**Saccharomyces cerevisiae DnaJ homolog 1, mitochondrial (MDJ1)**

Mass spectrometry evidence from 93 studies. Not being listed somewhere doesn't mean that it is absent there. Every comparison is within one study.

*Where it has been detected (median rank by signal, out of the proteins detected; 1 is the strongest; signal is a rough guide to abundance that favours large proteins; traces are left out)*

• meiotic cells: rank 790 of 2600 (1 study)
• colonies: rank 800 of 2500 (1 study)
• cultured cells: rank 950 of 3200 (73 studies, middle half 720 to 1400)

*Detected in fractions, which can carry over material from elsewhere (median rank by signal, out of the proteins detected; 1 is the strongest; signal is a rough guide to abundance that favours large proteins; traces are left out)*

• cultured cells, chromatin: rank 130 of 4300 (2 studies, 85 to 170)
• cultured cells, 3,000 g pellet: rank 150 of 3900 (1 study)
• cultured cells, 1,000 g pellet: rank 180 of 3900 (1 study)
• cultured cells, mitochondria: rank 140 of 2600 (7 studies, 99 to 760)
• cultured cells, 78,000 g pellet: rank 200 of 2800 (1 study)
• cultured cells, nucleus: rank 230 of 3400 (2 studies, 180 to 280)
• cultured cells, 24,000 g pellet: rank 290 of 3400 (1 study)
• cultured cells, 6,000 g pellet: rank 340 of 4000 (1 study)
• cultured cells, cytosol: rank 330 of 2600 (1 study)
• cultured cells, vacuoles: rank 380 of 2100 (1 study)
• cultured cells, ribosomes: rank 470 of 1900 (1 study)
• cultured cells, ER membranes, Rtn1 immunoisolation: rank 440 of 1600 (1 study)
• cultured cells, carbonate-washed membranes: rank 680 of 2900 (1 study)
• cultured cells, insoluble fraction: rank 790 of 3300 (1 study)
• cultured cells, 12,000 g pellet: rank 940 of 3600 (1 study)
• cultured cells, crude membranes: rank 920 of 3500 (1 study)

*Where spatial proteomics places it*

• mitochondrion: yeast cells

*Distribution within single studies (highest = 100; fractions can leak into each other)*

• fractions of cultured cells: ER membranes, Rtn1 immunoisolation 100, carbonate-washed membranes 48, crude membranes 35, whole 19
• fractions of cultured cells: 100 kDa filter retentate 100

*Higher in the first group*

• rpn4 deletion vs wild type, both untreated [wild-type Saccharomyces cerevisiae cells grown in SCD medium]: 1.8x (n=4)
• 37 °C for 30 min vs 25 °C [Saccharomyces cerevisiae cultures (total lysate)]: 2.5x (n=3)
• heat stress 37 °C for 30 min vs 25 °C, both with bortezomib [Saccharomyces cerevisiae cells in culture, treated with bortezomib]: 2x (n=3)
• ups1Δ vs wild type [Saccharomyces cerevisiae cells grown in synthetic complete glucose medium]: 1.7x (n=4)
• 42 °C for 30 min vs 25 °C, control strain [Saccharomyces cerevisiae anchor-away strain cells]: 1.6x (n=3)
• heat stress (39 C) vs unstressed [formaldehyde cross-linked total lysate (low-speed clarified) of Saccharomyces cerevisiae cells expressing Myc-tagged Tpk3]: 2.5x (n=3)
• heat stress (39 C) vs unstressed, supernatant fraction [high-speed sedimentation fractions of cross-linked lysate of Saccharomyces cerevisiae cells expressing Myc-tagged Tpk3]: 2.3x (n=3)
• prior heat shock vs no heat shock, 1 h glucose starvation [haploid Saccharomyces cerevisiae cells grown in SCD medium]: 1.5x (n=4)
• prior heat shock vs no heat shock, 20 h glucose starvation [haploid Saccharomyces cerevisiae cells grown in SCD medium]: 1.5x (n=4)
• prior heat shock vs no heat shock, 1 h glucose starvation with antimycin A [haploid Saccharomyces cerevisiae cells grown in SCD medium]: 1.7x (n=4)
• prior heat shock vs no heat shock, 20 h glucose starvation with antimycin A [haploid Saccharomyces cerevisiae cells grown in SCD medium]: 2x (n=4)
• 37 °C vs 23 °C in wild type [mitochondria isolated from Saccharomyces cerevisiae YPH499 cells]: 1.7x (n=4)

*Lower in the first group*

• Zeocin vs untreated, in wild-type cells [chromatin fraction of alpha-factor G1-arrested Saccharomyces cerevisiae cells]: 1.5x (n=3)
• Hsf1 depletion with Msn2/Msn4 deletion vs wild type, at 42 °C for 60 min [Saccharomyces cerevisiae cells]: 2.7x (n=3)
• Hsf1 depletion with Msn2/Msn4 deletion vs control strain, at 37 °C for 30 min [Saccharomyces cerevisiae anchor-away strain cells]: 1.7x (n=3)
• Hsf1 depletion with Msn2/Msn4 deletion vs control strain, at 42 °C for 30 min [Saccharomyces cerevisiae anchor-away strain cells]: 1.7x (n=3)
• 2 h recovery vs YPE growth, wild type [Saccharomyces cerevisiae cells]: 1.5x (n=3)
• desiccated and rehydrated soluble fraction vs total lysate [clarified lysate of Saccharomyces cerevisiae BY4742 cells from log-phase culture]: 2.2x (n=3)

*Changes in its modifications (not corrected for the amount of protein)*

• T73 phosphorylation (P35191): nitrogen starvation vs exponential growth, wild type [Saccharomyces cerevisiae wild-type cells grown in synthetic dextrose complete medium]: 2.1x lower (n=6)